# Sus scrofa COPS4, COP9 signalosome complex subunit 4 [A7Y521]

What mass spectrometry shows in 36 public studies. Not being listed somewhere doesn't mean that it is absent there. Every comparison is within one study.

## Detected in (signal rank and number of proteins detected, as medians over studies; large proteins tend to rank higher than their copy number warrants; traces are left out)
monocyte-derived macrophages; rank 100 of 170 (1 study)
monocyte-derived macrophages (Sus scrofa with Suid alphaherpesvirus 1); rank 110 of 200 (1 study)
left atrium; rank 680 of 5200 (1 study)
caudate nucleus; rank 680 of 5100 (1 study)
right atrium; rank 700 of 5200 (1 study)
monocyte-derived macrophages (Sus scrofa with African swine fever virus); rank 160 of 270 (1 study)
cerebral cortex; rank 690 of 4600 (1 study)
pancreatic ductal organoids; rank 940 of 8300 (1 study)
right ventricle; rank 750 of 5000 (1 study)
pituitary gland; rank 850 of 6400 (1 study)
adenohypophysis; rank 590 of 2600 (1 study)
left ventricle; rank 820 of 5000 (1 study)
peripheral blood mononuclear cells; rank 670 of 2800 (1 study)
fermented sausage (Sus scrofa with Lactococcus lactis); rank 580 of 1900 (1 study)
cecum; rank 870 of 3500 (1 study)
longissimus dorsi muscle; rank 1100 of 5100 (1 study)
lung; rank 1000 of 4600 (1 study)
endometrium; rank 1100 of 5100 (1 study)
WSL cells; rank 920 of 3300 (2 studies, 770 to 1100)
lung lower lobe; rank 920 of 3200 (1 study)
lung upper lobe; rank 910 of 2900 (1 study)
small intestine submucosa; rank 610 of 1300 (1 study)
skeletal muscle (upper arm); rank 750 of 1600 (1 study)
airway leukocytes; rank 930 of 2400 (1 study)
skeletal muscle (thigh); rank 790 of 1700 (1 study)
liver; rank 1400 of 5600 (1 study)
anterior pituitary cells; rank 1600 of 6400 (1 study)
lung; rank 1300 of 4200 (2 studies, 800 to 1800)
skeletal muscle; rank 900 of 2100 (3 studies, 840 to 950)
kidney; rank 1200 of 3300 (1 study)
pancreas; rank 1700 of 6500 (2 studies, 1500 to 2000)
heart left ventricle; rank 1100 of 2400 (2 studies, 860 to 1300)
breast; rank 1000 of 2200 (1 study)
artery; rank 1000 of 2100 (1 study)
IPEC-J2 cells; rank 1000 of 2000 (1 study)
IPEC-J2 cells (Sus scrofa with Salmonella enterica); rank 1100 of 2100 (1 study)
oocytes; rank 980 of 1700 (1 study)
jejunum; rank 860 of 1300 (1 study)
muscle satellite cells; rank 1200 of 2700 (1 study)
jejunum; rank 1500 of 3500 (1 study)
heart; rank 1200 of 2000 (2 studies, 880 to 1500)
vocal fold; rank 1000 of 1600 (1 study)
granulosa cells; rank 1700 of 3700 (2 studies, 1500 to 1900)
duodenum; rank 2200 of 3500 (1 study)
ileum; rank 2300 of 3300 (1 study)

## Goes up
longissimus dorsi muscle of large-body Lijiang pigs | 6 months vs 0 months old, large-body Lijiang pigs | 1.5× (n=3)